**E3 SUMO-protein ligase EGR2 (Egr2), Mus musculus**

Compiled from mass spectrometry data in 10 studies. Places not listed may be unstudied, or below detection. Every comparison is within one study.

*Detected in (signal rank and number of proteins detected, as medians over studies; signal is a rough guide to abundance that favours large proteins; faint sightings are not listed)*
T-cell blasts  #2600 of 4100 (1 study)
CD8+ T cells  #3700 of 6800 (2 studies, 3500 to 4000)

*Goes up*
activated vs naive, in primary B cells from mouse lymph nodes: 23× (n=3)
LPS and IL-4 (24 h) vs naive, in CD19+ B cells sorted from lymph nodes of adult C57BL/6 mice: 3.1× (n=3)
anti-CD40 + IL-4 (40 h) vs naive, in B cells purified from lymph nodes of adult C57BL/6 mice: quantified only in CD40 + IL-4 (n=3)
anti-IgM (40 h) vs naive, in B cells purified from lymph nodes of adult C57BL/6 mice: quantified only in IgM (n=3)
anti-IgM + anti-CD40 (40 h) vs naive, in B cells purified from lymph nodes of adult C57BL/6 mice: quantified only in IgM + CD40 (n=3)
anti-IgM + anti-CD40 + IL-4 (40 h) vs naive, in B cells purified from lymph nodes of adult C57BL/6 mice: quantified only in IgM + CD40 + IL-4 (n=3)
anti-IgM + IL-4 (40 h) vs naive, in B cells purified from lymph nodes of adult C57BL/6 mice: quantified only in IgM + IL-4 (n=3)
CD3/CD28 activation for 24 h vs non-stimulated, empty vector, in primary CD4+ T cells from mice transduced with an empty vector: 6.5× (n=4)
CD3/CD28 activation for 48 h vs non-stimulated, empty vector, in primary CD4+ T cells from mice transduced with an empty vector: 4.7× (n=4)
CD3/CD28 stimulation for 48 h vs not stimulated, Foxk1 knockout, in CD8+ T cells from wild-type mice: 7.4× (n=4)
4.5 h anti-CD3 restimulation vs IL-2 only, wild type, in in vitro activated cytotoxic T lymphocytes from mouse, maintained in IL-2: 760× (n=4)
4.5 h anti-CD3 restimulation vs IL-2 only, Usp30 knockout, in in vitro activated cytotoxic T lymphocytes from mouse, maintained in IL-2: quantified only in KO TCR 4.5 h (n=4)
TCR restimulation (4 h) vs unstimulated, in cytotoxic CD8+ T cells (CTL) generated in culture from P14 TCR-transgenic mouse lymphocytes: quantified only in TCR 4 h (n=3)
anti-CD3 restimulation (4.5 h) vs IL-2 maintained unstimulated, both untreated, in mouse cytotoxic T lymphocytes (CD8+ effector T cells) expanded in culture: 8.2× (n=4)
anti-CD3 stimulation (4 h) vs unstimulated, both with DMSO, in in vitro-differentiated OT-I effector cytotoxic T lymphocytes from mouse splenocytes: 76× (n=4)
IL-4 vs untreated, in cultured primary mouse mast cells: 5× (n=4)
IgE and IL-4 vs untreated, in cultured primary mouse mast cells: 4.6× (n=4)

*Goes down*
cycloheximide vs none, during 4.5 h anti-CD3 restimulation, wild type, in in vitro activated cytotoxic T lymphocytes from mouse, maintained in IL-2: quantified only in WT TCR 4.5 h (n=4)
cycloheximide vs none, during 4.5 h anti-CD3 restimulation, Usp30 knockout, in in vitro activated cytotoxic T lymphocytes from mouse, maintained in IL-2: quantified only in KO TCR 4.5 h (n=4)
doxycycline (4.5 h) vs untreated, both restimulated with anti-CD3, in mouse cytotoxic T lymphocytes (CD8+ effector T cells) expanded in culture: 2.8× (n=4)